## Flavobacterium johnsoniae Fjoh_1507 Ferredoxin--NADP reductase

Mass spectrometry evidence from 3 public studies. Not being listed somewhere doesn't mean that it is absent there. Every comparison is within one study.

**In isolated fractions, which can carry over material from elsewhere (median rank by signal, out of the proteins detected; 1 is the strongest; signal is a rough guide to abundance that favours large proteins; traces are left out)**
  cultured cells, soluble fraction — no. 140 of 2400 (1 study)
  cultured cells, culture medium — no. 150 of 1200 (1 study)
  cultured cells, outer membrane — no. 410 of 1800 (1 study)
  cultured cells, membranes — no. 460 of 1700 (2 studies, 450 to 460)